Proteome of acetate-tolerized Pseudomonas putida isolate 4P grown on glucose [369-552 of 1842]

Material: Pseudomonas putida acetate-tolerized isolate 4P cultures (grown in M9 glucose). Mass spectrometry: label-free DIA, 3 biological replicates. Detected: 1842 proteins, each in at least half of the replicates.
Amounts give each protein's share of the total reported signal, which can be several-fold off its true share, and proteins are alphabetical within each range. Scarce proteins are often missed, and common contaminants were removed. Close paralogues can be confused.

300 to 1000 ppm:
Gene	Protein name
accB	Acetyl-CoA carboxylase, biotin carboxyl carrier protein
acdA	Acyl-CoA dehydrogenase
aceA	Isocitrate lyase
acnA	Aconitate hydratase
algP	Alginate regulatory protein AlgP
algY	Alginate biosynthesis negative regulator, serine protease AlgY
amn	AMP nucleosidase
ansB	Glutaminase-asparaginase
arcC	Carbamate kinase
argB	Acetylglutamate kinase
argC1	N-acetyl-gamma-glutamyl-phosphate reductase 1
argF	Ornithine carbamoyltransferase
argJ	Arginine biosynthesis bifunctional protein ArgJ
aroB	3-dehydroquinate synthase
aspA	Aspartate ammonia-lyase
bioB	Biotin synthase
cafA	Cytoplasmic axial filament protein
cbpA	Curved DNA-binding protein
ccoO-1	Cytochrome c oxidase, cbb3-type, subunit II
ccoP-1	Cbb3-type cytochrome c oxidase subunit
cheA	Histidine kinase
cheW	Purine-binding chemotaxis protein CheW
clpP	ATP-dependent Clp protease proteolytic subunit
cmk	Cytidylate kinase
coaD	Phosphopantetheine adenylyltransferase
cobW	Cobalamin biosynthesis protein CobW
cysK	Cysteine synthase
ddlB	D-alanine--D-alanine ligase B
der	GTPase Der
dksA	RNA polymerase-binding transcription factor DksA
dnaA	Chromosomal replication initiator protein DnaA
dxs	1-deoxy-D-xylulose-5-phosphate synthase
fabD	Malonyl CoA-acyl carrier protein transacylase
fbp	Fructose-1,6-bisphosphatase class 1
fklB-1	Peptidyl-prolyl cis-trans isomerase
fklB-2	Peptidyl-prolyl cis-trans isomerase
fleQ	Transcriptional regulator FleQ
folD2	Bifunctional protein FolD 2
galU	UTP--glucose-1-phosphate uridylyltransferase
gcvT-1	Aminomethyltransferase
glmS	Glutamine--fructose-6-phosphate aminotransferase [isomerizing]
glnE	Bifunctional glutamine synthetase adenylyltransferase/adenylyl-removing enzyme
glyQ	Glycine--tRNA ligase alpha subunit
grpE	Protein GrpE
hemK	Release factor glutamine methyltransferase
hemN	Coproporphyrinogen-III oxidase
hemY	HemY protein
hflC	Protein HflC
hflK	HflK protein
hfq	RNA-binding protein Hfq
hisG	ATP phosphoribosyltransferase
hldE	Bifunctional protein HldE
hpf	Ribosome hibernation promoting factor
hrpA	ATP-dependent helicase HrpA
hsdM	Type I restriction-modification system, M subunit
hslO	33 kDa chaperonin
ibpA	Heat-shock protein IbpA
ispG	4-hydroxy-3-methylbut-2-en-1-yl diphosphate synthase (flavodoxin)
katA	Catalase
ligA	DNA ligase
lipA	Lipoyl synthase
lolA	Outer-membrane lipoprotein carrier protein
lsfA	Antioxidant protein LsfA
lysA-2	Diaminopimelate decarboxylase
mcpQ	Methyl-accepting chemotaxis protein McpQ
metF	Methylenetetrahydrofolate reductase
metZ	O-succinylhomoserine sulfhydrylase
mmsA-1	Methylmalonate-semialdehyde dehydrogenase
mnmG	tRNA uridine 5-carboxymethylaminomethyl modification enzyme MnmG
mpl	UDP-N-acetylmuramate:L-alanyl-gamma-D-glutamyl-meso-diaminopimelate ligase
mqo2	Probable malate:quinone oxidoreductase 2
murE	UDP-N-acetylmuramoyl-L-alanyl-D-glutamate--2,6-diaminopimelate ligase
mutS	DNA mismatch repair protein MutS
nadC	Nicotinate-nucleotide pyrophosphorylase
nadE	NH(3)-dependent NAD(+) synthetase
nspC	Carboxynorspermidine/carboxyspermidine decarboxylase
ntrC	Two-component response regulator NtrC
nuoB	NADH-quinone oxidoreductase subunit B
nusG	Transcription termination/antitermination protein NusG
obg	GTPase Obg
ompH	Outer membrane protein OmpH
opgG	Glucans biosynthesis protein G
parB	Probable chromosome-partitioning protein ParB
parC	DNA topoisomerase 4 subunit A
petA	Ubiquinol-cytochrome c reductase iron-sulfur subunit
phaA	Poly(3-hydroxyalkanoate) polymerase 1
pheA	Chorismate mutase/prephenate dehydratase
pheS	Phenylalanine--tRNA ligase alpha subunit
polA	DNA polymerase I
ppiC-2	Peptidyl-prolyl cis-trans isomerase C
ppnP	Pyrimidine/purine nucleoside phosphorylase
ppsD	Non-ribosomal siderophore peptide synthetase
ppx	Exopolyphosphatase
PP_0018	TIGR04255 family protein
PP_0368	Acyl-CoA dehydrogenase, putative
PP_0753	Lipoprotein, putative
PP_0855	Ancillary SecYEG translocon subunit
PP_0909	Imelysin-like domain-containing protein
PP_0953	ABC transporter, ATP-binding protein, putative
PP_0985	Cold-shock domain family protein
PP_1014	Aldose-ketose isomerase
PP_1111	Synthetase, putative
PP_1121	OmpA family protein
PP_1291	PhoH family protein
PP_1588	Aminotransferase, class I
PP_1661	Dehydrogenase subunit, putative
PP_1752	Polyphosphate kinase-2-related domain-containing protein
PP_1779	Lipopolysaccharide ABC export system, ATP-binding protein
PP_1787	Tetratricopeptide repeat protein
PP_1792	Glycosyl transferase, group 2 family protein
PP_1794	DUF4214 domain-containing protein
PP_1993	Motility protein fimV
PP_2036	Dihydrodipicolinate synthase, putative
PP_2310	Methyl-accepting chemotaxis transducer
PP_2320	L,D-TPase catalytic domain-containing protein
PP_2335	Citrate synthase
PP_3089	Type VI secretion system effector, Hcp1 family
PP_3104	Uncharacterized protein
PP_3248	Dyp-type peroxidase family protein
PP_3382	Gluconate dehydrogenase cytochrome c subunit, putative
PP_3578	Phosphoglucomutase, alpha-D-glucose phosphate-specific
PP_3611	Uncharacterized protein
PP_3620	Cofactor of beta-methylthiolation of ribosomal protein S12
PP_3680	OLD protein-like TOPRIM domain-containing protein
PP_3693	Transcriptional regulator MvaT, P16 subunit, putative
PP_3779	Transcriptional regulator, LysR family
PP_3787	Beta-ketoacyl-[acyl-carrier-protein] synthase III N-terminal domain-containing protein
PP_3788	Non-ribosomal peptide synthetase, putative
PP_4034	N-carbamoyl-beta-alanine amidohydrolase, putative
PP_4038	Dihydroorotate dehydrogenase family protein
PP_4178	Dienelactone hydrolase family protein
PP_4243	Pyoverdine synthetase
PP_4305	Periplasmic thiosulfate-binding protein
PP_4486	Basic amino acid ABC transporter, periplasmic basic amino acid-binding protein
PP_4532	ATP-dependent RNA helicase, DEAD box family
PP_4834	SPFH domain/Band 7 family protein
PP_4881	Iron ABC transporter, periplasmic iron-binding protein, putative
PP_4898	tRNA threonylcarbamoyladenosine biosynthesis protein TsaE
PP_4981	UPF0312 protein PP_4981
PP_5007	Polyhydroxyalkanoate granule-associated protein GA2
PP_5024	Amino acid ABC transporter, periplasmic amino acid-binding protein
PP_5058	Carboxyl-terminal protease
PP_5077	SPOR domain-containing protein
PP_5118	Thiosulfate sulfurtransferase, putative
PP_5183	Glutamine synthetase, putative
PP_5187	Thiamine triphosphatase
PP_5206	Membrane fusion protein
PP_5234	Nitrogen regulatory protein P-II
PP_5278	Aldehyde dehydrogenase family protein
prfC	Peptide chain release factor 3
proA	Gamma-glutamyl phosphate reductase
proB	Glutamate 5-kinase
pta	Phosphate acetyltransferase
ptsP	Phosphoenolpyruvate-protein phosphotransferase PtsP
purE	N5-carboxyaminoimidazole ribonucleotide mutase
purK	N5-carboxyaminoimidazole ribonucleotide synthase
pyrD	Dihydroorotate dehydrogenase (quinone)
pyrE	Orotate phosphoribosyltransferase
pyrF	Orotidine 5'-phosphate decarboxylase
pyrH	Uridylate kinase
qor-1	Quinone oxidoreductase
rmlC	dTDP-4-dehydrorhamnose 3,5-epimerase
rmlD	dTDP-4-dehydrorhamnose reductase
rpe	Ribulose-phosphate 3-epimerase
rpmI	Large ribosomal subunit protein bL35
rpoN	RNA polymerase sigma-54 factor
rpsO	Small ribosomal subunit protein uS15
sdhC	Succinate dehydrogenase, cytochrome b556 subunit
serC	Phosphoserine aminotransferase
speA	Biosynthetic arginine decarboxylase
spoT	Guanosine-3',5'-bis(Diphosphate) 3'-pyrophosphohydrolase
sthA	Soluble pyridine nucleotide transhydrogenase
surA	Chaperone SurA
tal	Transaldolase
tgt	Queuine tRNA-ribosyltransferase
trhO	tRNA uridine(34) hydroxylase
trpC	Indole-3-glycerol phosphate synthase
trpD	Anthranilate phosphoribosyltransferase
ubiD	3-octaprenyl-4-hydroxybenzoate carboxy-lyase
uvrA	UvrABC system protein A
uvrD	DNA helicase
ycgR	Flagellar brake protein YcgR
ychF	Ribosome-binding ATPase YchF
zipA	Cell division protein ZipA